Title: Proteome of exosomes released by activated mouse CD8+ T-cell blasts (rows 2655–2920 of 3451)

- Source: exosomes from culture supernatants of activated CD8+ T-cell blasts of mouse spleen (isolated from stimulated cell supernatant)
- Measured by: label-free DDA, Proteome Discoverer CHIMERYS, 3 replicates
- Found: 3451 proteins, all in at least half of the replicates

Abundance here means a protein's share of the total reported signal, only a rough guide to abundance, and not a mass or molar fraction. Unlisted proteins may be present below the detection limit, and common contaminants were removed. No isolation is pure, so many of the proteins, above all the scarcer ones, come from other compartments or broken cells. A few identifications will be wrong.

FERM, ARHGEF and pleckstrin domain-containing protein 1 (Farp1): 6.8 ppm, known location: cell membrane and synapse; Cytokine receptor-like factor 3 (Crlf3): 6.8 ppm, seen in 2 of 3, known location: cytoplasm; ATP-dependent RNA helicase DDX54 (Ddx54): 6.7 ppm, known location: nucleus and nucleolus; Protein kinase C and casein kinase substrate in neurons protein 1 (Pacsin1): 6.7 ppm, known location: cytoplasm and cell projection; Neuronal membrane glycoprotein M6-b (Gpm6b): 6.7 ppm, known location: membrane and cell membrane; WW domain-binding protein 2 (Wbp2): 6.7 ppm, known location: cytoplasm and nucleus; Small ribosomal subunit protein uS9m (Mrps9): 6.7 ppm, known location: mitochondrion; Protein C-mannosyl-transferase DPY19L1 (Dpy19l1): 6.7 ppm, known location: endoplasmic reticulum; HIRA-interacting protein 3 (Hirip3): 6.7 ppm, known location: nucleus; Regulator of nonsense transcripts 2 (Upf2): 6.7 ppm, seen in 2 of 3, known location: cytoplasm and perinuclear region; N-acetylglucosamine-1-phosphodiester alpha-N-acetylglucosaminidase (Nagpa): 6.7 ppm, known location: Golgi; Terminal uridylyltransferase 4 (Tut4): 6.7 ppm, seen in 2 of 3, known location: nucleus and cytoplasm; Interleukin-15 receptor subunit alpha (Il15ra): 6.7 ppm, known location: membrane and nucleus; Zinc finger SWIM domain-containing protein 8 (Zswim8): 6.7 ppm, seen in 2 of 3, known location: cytoplasm and cytosol; Hexokinase-1 (Hk1): 6.6 ppm, known location: mitochondrion and cytoplasm; Polyadenylate-binding protein-interacting protein 1 (Paip1): 6.6 ppm, known location: cytoplasm; p21-activated protein kinase-interacting protein 1 (Pak1ip1): 6.6 ppm, known location: nucleus and nucleolus; Complement component 1 Q subcomponent-binding protein, mitochondrial (C1qbp): 6.6 ppm, known location: mitochondrion and nucleus.
Epidermal growth factor receptor substrate 15 (Eps15): 6.6 ppm, known location: cytoplasm and cell membrane; Neurobeachin-like protein 2 (Nbeal2): 6.6 ppm, known location: endoplasmic reticulum; Sarcoplasmic/endoplasmic reticulum calcium ATPase 3 (Atp2a3): 6.6 ppm, known location: endoplasmic reticulum and sarcoplasmic reticulum membrane; Protein SDA1 homolog (Sdad1): 6.6 ppm, known location: nucleus and nucleolus; Rab9 effector protein with kelch motifs (Rabepk): 6.5 ppm, seen in 2 of 3, known location: cytoplasm and endosome membrane; La-related protein 7 (Larp7): 6.5 ppm, known location: nucleus and nucleoplasm; RNA polymerase II-associated factor 1 homolog (Paf1): 6.5 ppm, known location: nucleus; DCN1-like protein 1 (Dcun1d1): 6.5 ppm, known location: nucleus and cytoplasm; Phosphoinositide 3-kinase regulatory subunit 6 (Pik3r6): 6.5 ppm, known location: cytoplasm and cell membrane; Polypeptide N-acetylgalactosaminyltransferase 12 (Galnt12): 6.5 ppm, known location: Golgi; 5'-AMP-activated protein kinase catalytic subunit alpha-1 (Prkaa1): 6.5 ppm, known location: cytoplasm and nucleus; DEP domain-containing protein 1B (Depdc1b): 6.5 ppm; Pre-mRNA-splicing factor 38A (Prpf38a): 6.5 ppm, known location: nucleus; Tyrosine-protein kinase JAK2 (Jak2): 6.5 ppm, known location: endomembrane system and cytoplasm; Protein YIPF4 (Yipf4): 6.5 ppm, known location: Golgi; Integrator complex subunit 14 (Ints14): 6.5 ppm, known location: nucleus; Nucleolar complex protein 2 homolog (Noc2l): 6.4 ppm, seen in 2 of 3, known location: nucleus and nucleoplasm; Mediator of RNA polymerase II transcription subunit 14 (Med14): 6.4 ppm, known location: nucleus.
Peroxisomal membrane protein PEX14 (Pex14): 6.4 ppm, known location: peroxisome; PITH domain-containing protein 1 (Pithd1): 6.4 ppm, known location: cytoplasm; Ras-related protein Rab-9A (Rab9a): 6.4 ppm, known location: cell membrane and endoplasmic reticulum; Nuclear pore complex protein Nup88 (Nup88): 6.4 ppm, seen in 2 of 3, known location: nucleus and nuclear pore complex; Protein MTSS 1 (Mtss1): 6.4 ppm, known location: cytoplasm and cytoskeleton; Chromodomain-helicase-DNA-binding protein 2 (Chd2): 6.4 ppm, known location: nucleus; Cytochrome c oxidase subunit 2 (Mtco2): 6.4 ppm, known location: mitochondrion; Platelet glycoprotein 4 (Cd36): 6.4 ppm, known location: cell membrane and apical cell membrane; SID1 transmembrane family member 2 (Sidt2): 6.3 ppm, seen in 2 of 3, known location: lysosome and cell membrane; Interleukin-6 receptor subunit beta (Il6st): 6.3 ppm, known location: cell membrane; Isoaspartyl peptidase/L-asparaginase (Asrgl1): 6.3 ppm, known location: cytoplasm; Protein odr-4 homolog (Odr4): 6.3 ppm, known location: membrane; HBS1-like protein (Hbs1l): 6.3 ppm, known location: cytoplasm; NF-kappa-B inhibitor delta (Nfkbid): 6.3 ppm, known location: nucleus; Ubiquitin-conjugating enzyme E2 Z (Ube2z): 6.3 ppm, seen in 2 of 3, known location: cytoplasm and nucleus; Glucosamine 6-phosphate N-acetyltransferase (Gnpnat1): 6.3 ppm, known location: Golgi and endosome membrane; ADP-ribosylation factor GTPase-activating protein 2 (Arfgap2): 6.3 ppm, known location: cytoplasm and Golgi; Protein misato homolog 1 (Msto1): 6.3 ppm, known location: mitochondrion and cytoplasm.
[Pyruvate dehydrogenase (acetyl-transferring)] kinase isozyme 3, mitochondrial (Pdk3): 6.2 ppm, known location: mitochondrion; 5'-3' exoribonuclease 1 (Xrn1): 6.2 ppm, seen in 2 of 3, known location: cytoplasm; DNA-directed RNA polymerases I and III subunit RPAC2 (Polr1d): 6.2 ppm, known location: nucleus and nucleolus; Calcium/calmodulin-dependent protein kinase type IV (Camk4): 6.2 ppm, known location: cytoplasm and nucleus; TRIO and F-actin-binding protein (Triobp): 6.2 ppm, known location: nucleus and cytoplasm; Rab3 GTPase-activating protein catalytic subunit (Rab3gap1): 6.2 ppm, known location: cytoplasm and endoplasmic reticulum; RNA-binding protein 4 (Rbm4): 6.2 ppm, known location: nucleus and nucleolus; Dyslexia-associated protein KIAA0319-like protein (Kiaa0319l): 6.2 ppm, known location: cytoplasmic granule membrane and Golgi; Ubiquitin carboxyl-terminal hydrolase 3 (Usp3): 6.2 ppm, known location: nucleus and cytoplasm; DNA-binding protein Ikaros (Ikzf1): 6.2 ppm, known location: nucleus and cytoplasm; Trifunctional enzyme subunit beta, mitochondrial (Hadhb): 6.2 ppm, known location: mitochondrion and endoplasmic reticulum; F-box only protein 6 (Fbxo6): 6.1 ppm, known location: cytoplasm; Kinesin-like protein KIF21B (Kif21b): 6.1 ppm, known location: cytoplasm and cytoskeleton; Histone H2B type 3-B (H2bc26): 6.1 ppm, known location: nucleus and chromosome; E3 ubiquitin-protein ligase TRIM32 (Trim32): 6.1 ppm, known location: cytoplasm; F-box/LRR-repeat protein 20 (Fbxl20): 6.1 ppm, known location: cytoplasm; SPRY domain-containing protein 4 (Spryd4): 6.1 ppm; ADP-ribosylation factor-related protein 1 (Arfrp1): 6.1 ppm, known location: Golgi.
Emerin (Emd): 6.1 ppm, known location: nucleus; Endonuclease 8-like 3 (Neil3): 6.1 ppm, known location: nucleus and chromosome; SCY1-like protein 2 (Scyl2): 6.1 ppm, known location: cytoplasmic vesicle and clathrin-coated vesicle; N-acylneuraminate-9-phosphatase (Nanp): 6 ppm; MAP kinase-activated protein kinase 2 (Mapkapk2): 6 ppm, seen in 2 of 3, known location: cytoplasm and nucleus; Tetratricopeptide repeat protein 39B (Ttc39b): 6 ppm; Guanine nucleotide-binding protein G(I)/G(S)/G(O) subunit gamma-12 (Gng12): 6 ppm, known location: cell membrane; Chromobox protein homolog 5 (Cbx5): 6 ppm, seen in 2 of 3, known location: nucleus and chromosome; Protein S100-A4 (S100a4): 6 ppm, known location: secreted and nucleus; Mitogen-activated protein kinase 3 (Mapk3): 6 ppm, known location: cytoplasm and nucleus; Integrator complex subunit 3 (Ints3): 6 ppm, known location: nucleus and cytoplasm; Gem-associated protein 2 (Gemin2): 6 ppm, known location: nucleus and gem; SWI/SNF-related matrix-associated actin-dependent regulator of chromatin subfamily A containing DEAD/H box 1 (Smarcad1): 6 ppm, seen in 2 of 3, known location: nucleus and chromosome; Interactor protein for cytohesin exchange factors 1 (Ipcef1): 6 ppm, known location: cytoplasm and cell membrane; ATP-dependent clpX-like chaperone, mitochondrial (Clpx): 6 ppm, seen in 2 of 3, known location: mitochondrion; Plexin-D1 (Plxnd1): 6 ppm, known location: cell membrane and cell projection; RNA-binding protein EWS (Ewsr1): 6 ppm, seen in 2 of 3, known location: nucleus and cytoplasm; Large ribosomal subunit protein bL9m (Mrpl9): 6 ppm, known location: mitochondrion.
Monocarboxylate transporter 7 (Slc16a6): 6 ppm, known location: basolateral cell membrane; Bis(5'-nucleosyl)-tetraphosphatase [asymmetrical] (Nudt2): 6 ppm; Interferon regulatory factor 4 (Irf4): 5.9 ppm, known location: nucleus and cytoplasm; KH homology domain-containing protein 4 (Khdc4): 5.9 ppm, known location: nucleus and cytoplasm; Kinetochore-associated protein 1 (Kntc1): 5.9 ppm, seen in 2 of 3, known location: cytoplasm and nucleus; Ubiquitin carboxyl-terminal hydrolase 7 (Usp7): 5.9 ppm, known location: nucleus and cytoplasm; LanC-like protein 2 (Lancl2): 5.9 ppm, known location: nucleus and cytoplasm; Arylsulfatase B (Arsb): 5.9 ppm, known location: lysosome and cell surface; Zinc transporter ZIP4 (Slc39a4): 5.9 ppm, known location: cell membrane and recycling endosome membrane; Major facilitator superfamily domain-containing protein 10 (Mfsd10): 5.9 ppm, seen in 2 of 3, known location: nucleus and cell membrane; Thioredoxin-dependent peroxide reductase, mitochondrial (Prdx3): 5.9 ppm, known location: mitochondrion and cytoplasm; Trafficking protein particle complex subunit 12 (Trappc12): 5.8 ppm, known location: endoplasmic reticulum and nucleus; ATP-dependent RNA helicase DHX29 (Dhx29): 5.8 ppm, known location: cytoplasm; Protein HGH1 homolog (Hgh1): 5.8 ppm, seen in 2 of 3; DENN domain-containing protein 2C (Dennd2c): 5.8 ppm, seen in 2 of 3; Anthrax toxin receptor 2 (Antxr2): 5.8 ppm, known location: membrane; Mannose-P-dolichol utilization defect 1 protein (Mpdu1): 5.8 ppm, known location: membrane; Aladin (Aaas): 5.8 ppm, known location: nucleus and nuclear pore complex.
Ribonuclease P protein subunit p30 (Rpp30): 5.8 ppm, known location: nucleus and nucleolus; Barrier-to-autointegration factor (Banf1): 5.8 ppm, known location: nucleus and chromosome; Endoplasmic reticulum transmembrane helix translocase (Atp13a1): 5.8 ppm, known location: endoplasmic reticulum; Endothelial differentiation-related factor 1 (Edf1): 5.8 ppm, seen in 2 of 3, known location: cytoplasm and nucleus; T-cell surface glycoprotein YE1/48 (Klra1): 5.7 ppm, known location: membrane; Diacylglycerol kinase alpha (Dgka): 5.7 ppm, known location: cytoplasm and cytosol; Arginyl-tRNA--protein transferase 1 (Ate1): 5.7 ppm, known location: nucleus and cytoplasm; Protein phosphatase methylesterase 1 (Ppme1): 5.7 ppm; Origin recognition complex subunit 3 (Orc3): 5.7 ppm, known location: nucleus and chromosome; Carbohydrate deacetylase (Ydjc): 5.7 ppm, seen in 2 of 3; Nuclear pore complex protein Nup50 (Nup50): 5.7 ppm, known location: nucleus and nuclear pore complex; Golgi to ER traffic protein 4 homolog (Get4): 5.6 ppm, known location: cytoplasm and cytosol; WD repeat-containing protein 37 (Wdr37): 5.6 ppm, known location: cytoplasm and nucleus; Protein SCO2 homolog, mitochondrial (Sco2): 5.6 ppm, known location: mitochondrion; RING-type E3 ubiquitin-protein ligase PPIL2 (Ppil2): 5.6 ppm, known location: nucleus; Perilipin-3 (Plin3): 5.6 ppm, seen in 2 of 3, known location: lipid droplet and endosome membrane; Activated CDC42 kinase 1 (Tnk2): 5.6 ppm, known location: cell membrane and nucleus; Microtubule-associated protein 1S (Map1s): 5.6 ppm, known location: nucleus and cytoplasm.
Epithelial-stromal interaction protein 1 (Epsti1): 5.6 ppm, seen in 2 of 3; Medium-chain specific acyl-CoA dehydrogenase, mitochondrial (Acadm): 5.6 ppm, known location: mitochondrion; ADP-ribosylation factor-like protein 5A (Arl5a): 5.6 ppm; Protein phosphatase 1F (Ppm1f): 5.6 ppm; Exocyst complex component 8 (Exoc8): 5.6 ppm, known location: cytoplasm and perinuclear region; Serine/threonine-protein phosphatase 2B catalytic subunit gamma isoform (Ppp3cc): 5.6 ppm, known location: mitochondrion; Three-prime repair exonuclease 1 (Trex1): 5.6 ppm, known location: nucleus and cytoplasm; Methyltransferase-like 26 (Mettl26): 5.5 ppm; Signal-transducing adaptor protein 1 (Stap1): 5.5 ppm, known location: nucleus and cytoplasm; Bis(monoacylglycero)phosphate synthase CLN5 (Cln5): 5.5 ppm, known location: lysosome and membrane; RCC1-like G exchanging factor-like protein (Rcc1l): 5.5 ppm, known location: mitochondrion; MPN domain-containing protein (Mpnd): 5.5 ppm; YTH domain-containing protein 1 (Ythdc1): 5.5 ppm, known location: nucleus; Phosphatidylserine lipase ABHD16A (Abhd16a): 5.5 ppm, known location: membrane; Nuclear RNA export factor 1 (Nxf1): 5.5 ppm, known location: nucleus and nucleoplasm; Deoxycytidine kinase (Dck): 5.5 ppm, known location: nucleus; Nuclear receptor-binding protein (Nrbp1): 5.5 ppm, known location: cytoplasm and cell cortex; Transforming growth factor-beta-induced protein ig-h3 (Tgfbi): 5.5 ppm, known location: secreted and extracellular space.
F-box-like/WD repeat-containing protein TBL1XR1 (Tbl1xr1): 5.5 ppm, known location: nucleus; UDP-N-acetylhexosamine pyrophosphorylase-like protein 1 (Uap1l1): 5.5 ppm, seen in 2 of 3; Reticulophagy regulator 2 (Retreg2): 5.5 ppm, seen in 2 of 3, known location: endoplasmic reticulum; Phospholipid-transporting ATPase IA (Atp8a1): 5.4 ppm, known location: cytoplasmic vesicle and secretory vesicle; mRNA-decapping enzyme 1A (Dcp1a): 5.4 ppm, known location: cytoplasm and p-body; Palmitoyltransferase ZDHHC8 (Zdhhc8): 5.4 ppm, known location: Golgi and mitochondrion; Cytochrome c1, heme protein, mitochondrial (Cyc1): 5.4 ppm, known location: mitochondrion; Peptidyl-prolyl cis-trans isomerase-like 1 (Ppil1): 5.4 ppm, known location: nucleus; Integral membrane protein 2A (Itm2a): 5.4 ppm, known location: membrane; Cytoplasmic phosphatidylinositol transfer protein 1 (Pitpnc1): 5.4 ppm, known location: cytoplasm and nucleus; CCR4-NOT transcription complex subunit 3 (Cnot3): 5.4 ppm, known location: nucleus and cytoplasm; Trafficking protein particle complex subunit 13 (Trappc13): 5.4 ppm; Vesicle transport protein GOT1B (Golt1b): 5.4 ppm, known location: Golgi; Prolyl 4-hydroxylase subunit alpha-2 (P4ha2): 5.4 ppm, seen in 2 of 3, known location: endoplasmic reticulum; Elongator complex protein 2 (Elp2): 5.4 ppm, seen in 2 of 3, known location: cytoplasm and nucleus; ADP-ribosylhydrolase ARH3 (Adprs): 5.4 ppm, known location: nucleus and cytoplasm; Advillin (Avil): 5.4 ppm, known location: cytoplasm and cytoskeleton; CDGSH iron-sulfur domain-containing protein 1 (Cisd1): 5.3 ppm, known location: mitochondrion.
GA-binding protein alpha chain (Gabpa): 5.3 ppm, known location: nucleus; Bifunctional coenzyme A synthase (Coasy): 5.3 ppm, known location: cytoplasm and mitochondrion; RNA-binding protein 12 (Rbm12): 5.3 ppm, known location: nucleus; Cyclin-dependent kinase 5 (Cdk5): 5.3 ppm, known location: nucleus and cytoplasm; Protein TANC1 (Tanc1): 5.3 ppm, known location: postsynaptic density; Mothers against decapentaplegic homolog 2 (Smad2): 5.3 ppm, known location: cytoplasm and nucleus; Guanine nucleotide-binding protein-like 1 (Gnl1): 5.3 ppm; Mitogen-activated protein kinase kinase kinase kinase 2 (Map4k2): 5.3 ppm, known location: cytoplasm and basolateral cell membrane; Protein canopy homolog 3 (Cnpy3): 5.3 ppm, known location: endoplasmic reticulum; Peroxiredoxin-4 (Prdx4): 5.3 ppm, known location: cytoplasm and endoplasmic reticulum; 3'(2'),5'-bisphosphate nucleotidase 1 (Bpnt1): 5.3 ppm; Sorting nexin-27 (Snx27): 5.3 ppm, seen in 2 of 3, known location: early endosome membrane and cytoplasm; T-cell receptor beta chain V region PHDS203 (P01736): 5.2 ppm; Pachytene checkpoint protein 2 homolog (Trip13): 5.2 ppm; Disks large-associated protein 4 (Dlgap4): 5.2 ppm, seen in 2 of 3, known location: membrane; Methionine aminopeptidase 1 (Metap1): 5.2 ppm, known location: cytoplasm; tRNA (guanine(27)-N(2))-dimethyltransferase (Trmt1l): 5.2 ppm, known location: nucleus and nucleolus; Cytoplasmic dynein 1 light intermediate chain 2 (Dync1li2): 5.2 ppm, known location: cytoplasm and cytoskeleton.
Docking protein 2 (Dok2): 5.2 ppm; GTPase IMAP family member 1 (Gimap1): 5.2 ppm, known location: endoplasmic reticulum and Golgi; Dynactin subunit 3 (Dctn3): 5.2 ppm, known location: cytoplasm and cytoskeleton; Intersectin-2 (Itsn2): 5.2 ppm, known location: cytoplasm; tRNA (guanine-N(7)-)-methyltransferase non-catalytic subunit WDR4 (Wdr4): 5.2 ppm, known location: nucleus and chromosome; Serine/threonine-protein kinase Nek7 (Nek7): 5.2 ppm, seen in 2 of 3, known location: nucleus and cytoplasm; Protein MAK16 homolog (Mak16): 5.1 ppm, known location: nucleus and nucleolus; DENN domain-containing protein 4C (Dennd4c): 5.1 ppm, known location: cytoplasmic vesicle membrane and cell membrane; Coiled-coil domain-containing protein 25 (Ccdc25): 5.1 ppm, known location: cell membrane and endomembrane system; Protein phosphatase 1G (Ppm1g): 5.1 ppm, known location: nucleus and membrane; SPRY domain-containing protein 7 (Spryd7): 5.1 ppm; Transmembrane protein 230 (Tmem230): 5.1 ppm, seen in 2 of 3, known location: membrane and cytoplasmic vesicle; Small ribosomal subunit protein mS23 (Mrps23): 5.1 ppm, known location: mitochondrion; Neural cell adhesion molecule L1 (L1cam): 5.1 ppm, seen in 2 of 3, known location: cell membrane and cell projection; Cullin-4A (Cul4a): 5.1 ppm; Nuclear valosin-containing protein-like (Nvl): 5 ppm, known location: nucleus and nucleolus; Mortality factor 4-like protein 2 (Morf4l2): 5 ppm, known location: nucleus; Probable phospholipid-transporting ATPase IIB (Atp9b): 5 ppm, known location: Golgi.
Ribosome biogenesis protein NOP53 (Nop53): 5 ppm, known location: nucleus and nucleolus; THAP domain-containing protein 11 (Thap11): 5 ppm, known location: nucleus and cytoplasm; Ubiquitin-like modifier-activating enzyme 5 (Uba5): 5 ppm, known location: cytoplasm and nucleus; Armadillo-like helical domain-containing protein 3 (Armh3): 5 ppm, seen in 2 of 3, known location: Golgi and cytoplasm; Nucleolar protein 9 (Nop9): 5 ppm, seen in 2 of 3; Microtubule-associated serine/threonine-protein kinase 3 (Mast3): 5 ppm, known location: cytoplasm; E3 ubiquitin-protein ligase TRIM56 (Trim56): 4.9 ppm, known location: cytoplasm; Calcium load-activated calcium channel (Tmco1): 4.9 ppm, known location: endoplasmic reticulum and Golgi; U2 small nuclear ribonucleoprotein B'' (Snrpb2): 4.9 ppm, known location: nucleus; E3 UFM1-protein ligase 1 (Ufl1): 4.9 ppm, known location: endoplasmic reticulum and cytoplasm; Nucleoporin NUP188 (Nup188): 4.9 ppm, seen in 2 of 3, known location: nucleus and nuclear pore complex; Thioredoxin domain-containing protein 9 (Txndc9): 4.9 ppm, seen in 2 of 3, known location: cytoplasm and nucleus; Integrin beta-5 (Itgb5): 4.9 ppm, known location: cell membrane; Anoctamin-10 (Ano10): 4.9 ppm, known location: cell membrane; Unconventional myosin-Ie (Myo1e): 4.9 ppm, known location: cytoplasm and cell junction; Dynactin subunit 4 (Dctn4): 4.9 ppm, known location: cytoplasm and cytoskeleton; Signal recognition particle 19 kDa protein (Srp19): 4.9 ppm, known location: cytoplasm and nucleus; DDB1- and CUL4-associated factor 13 (Dcaf13): 4.9 ppm, known location: nucleus and nucleolus.
Luc7-like protein 3 (Luc7l3): 4.9 ppm, known location: nucleus; Phosphatidylinositol 5-phosphate 4-kinase type-2 gamma (Pip4k2c): 4.9 ppm, known location: endoplasmic reticulum and cytoplasm; Deubiquitinating protein VCPIP1 (Vcpip1): 4.9 ppm, seen in 2 of 3, known location: nucleus and cytoplasm; Cleavage and polyadenylation specificity factor subunit 3 (Cpsf3): 4.9 ppm, known location: nucleus; Nuclear pore complex protein Nup98-Nup96 (Nup98): 4.9 ppm, seen in 2 of 3, known location: nucleus and nuclear pore complex; Ubiquitin-associated protein 2-like (Ubap2l): 4.9 ppm, known location: nucleus and chromosome; GTPase IMAP family member 5 (Gimap5): 4.9 ppm, known location: lysosome and endosome; Adaptin ear-binding coat-associated protein 2 (Necap2): 4.8 ppm, known location: cytoplasmic vesicle and clathrin-coated vesicle membrane; Protein S100-A6 (S100a6): 4.8 ppm, known location: nucleus and cytoplasm; Ribosome quality control complex subunit NEMF (Nemf): 4.8 ppm, known location: cytoplasm and cytosol; Probable ATP-dependent RNA helicase DHX34 (Dhx34): 4.8 ppm; Deoxyribose-phosphate aldolase (Dera): 4.8 ppm, known location: cytoplasm and cytoplasmic granule; NADH dehydrogenase [ubiquinone] flavoprotein 2, mitochondrial (Ndufv2): 4.8 ppm, known location: mitochondrion; Dihydropyrimidinase-related protein 1 (Crmp1): 4.8 ppm, known location: cytoplasm and cytoskeleton; SR-related and CTD-associated factor 8 (Scaf8): 4.8 ppm, known location: nucleus; KAT8 regulatory NSL complex subunit 1 (Kansl1): 4.8 ppm, seen in 2 of 3, known location: nucleus and chromosome; Lymphotoxin-alpha (Lta): 4.8 ppm, known location: secreted and membrane; ARF GTPase-activating protein GIT2 (Git2): 4.8 ppm.
Interferon-stimulated gene 20 kDa protein (Isg20): 4.8 ppm, known location: nucleus and nucleolus; Centrosomal protein 43 (Cep43): 4.8 ppm, known location: cytoplasm and cytoskeleton; DNA-directed RNA polymerase I subunit RPA1 (Polr1a): 4.8 ppm, known location: nucleus and nucleolus; PRKR-interacting protein 1 (Prkrip1): 4.7 ppm, seen in 2 of 3, known location: nucleus and nucleolus; Peptide-N(4)-(N-acetyl-beta-glucosaminyl)asparagine amidase (Ngly1): 4.7 ppm, seen in 2 of 3, known location: cytoplasm; Ankyrin repeat and LEM domain-containing protein 2 (Ankle2): 4.7 ppm, known location: endoplasmic reticulum; La-related protein 4 (Larp4): 4.7 ppm, known location: cytoplasm and stress granule; Iron-sulfur cluster assembly 2 homolog, mitochondrial (Isca2): 4.7 ppm, known location: mitochondrion; Beclin-1 (Becn1): 4.7 ppm, seen in 2 of 3, known location: cytoplasm and Golgi; MOB-like protein phocein (Mob4): 4.7 ppm, known location: cytoplasm and perinuclear region; Large ribosomal subunit protein mL62 (Mrpl58): 4.7 ppm, known location: mitochondrion; Protein VAC14 homolog (Vac14): 4.7 ppm, known location: endosome membrane and microsome membrane; TNF receptor-associated factor 3 (Traf3): 4.7 ppm, known location: cytoplasm and endosome; Immunoglobulin superfamily member 2 (Cd101): 4.6 ppm, known location: membrane; Beta-1,3-galactosyltransferase 6 (B3galt6): 4.6 ppm, known location: Golgi; Inositol polyphosphate 1-phosphatase (Inpp1): 4.6 ppm; Paraspeckle component 1 (Pspc1): 4.6 ppm, seen in 2 of 3, known location: nucleus and nucleolus; MICOS complex subunit Mic19 (Chchd3): 4.6 ppm, seen in 2 of 3, known location: mitochondrion and cytoplasm.
Peptidyl-prolyl cis-trans isomerase NIMA-interacting 1 (Pin1): 4.6 ppm, known location: nucleus and cytoplasm; ATP-dependent RNA helicase DDX50 (Ddx50): 4.6 ppm, known location: nucleus and nucleolus; Protein tyrosine phosphatase type IVA 1 (Ptp4a1): 4.6 ppm, known location: cell membrane and early endosome; BUB3-interacting and GLEBS motif-containing protein ZNF207 (Znf207): 4.6 ppm, known location: nucleus and chromosome; Serine/threonine-protein phosphatase 6 regulatory subunit 1 (Ppp6r1): 4.6 ppm, known location: cytoplasm; CXXC motif containing zinc binding protein (Czib): 4.6 ppm, seen in 2 of 3; Rho GTPase-activating protein 25 (Arhgap25): 4.6 ppm; Tripartite motif-containing protein 12A (Trim12a): 4.6 ppm, seen in 2 of 3, known location: cytoplasm; Induced myeloid leukemia cell differentiation protein Mcl-1 homolog (Mcl1): 4.6 ppm, known location: membrane and cytoplasm; Integrator complex subunit 15 (Ints15): 4.6 ppm, seen in 2 of 3, known location: nucleus and chromosome; Metastasis-associated protein MTA3 (Mta3): 4.6 ppm, known location: nucleus and cytoplasm; Integrator complex subunit 11 (Ints11): 4.6 ppm, known location: nucleus and cytoplasm; Tumor necrosis factor ligand superfamily member 8 (Tnfsf8): 4.6 ppm, known location: membrane; Protein YIPF1 (Yipf1): 4.6 ppm, known location: Golgi and late endosome membrane.